**ARSD, Arylsulfatase D in Sus scrofa**

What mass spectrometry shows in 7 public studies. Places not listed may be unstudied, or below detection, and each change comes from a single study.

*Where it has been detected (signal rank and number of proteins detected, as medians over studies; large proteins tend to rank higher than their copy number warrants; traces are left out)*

liver | #810 of 1900 (1 study)
lung | #1900 of 6100 (1 study)
anterior pituitary cells | #2100 of 6400 (1 study)
granulosa cells | #2200 of 4300 (1 study)
pancreas | #2700 of 6500 (2 studies, 2500 to 2900)
pancreatic ductal organoids | #5200 of 8300 (1 study)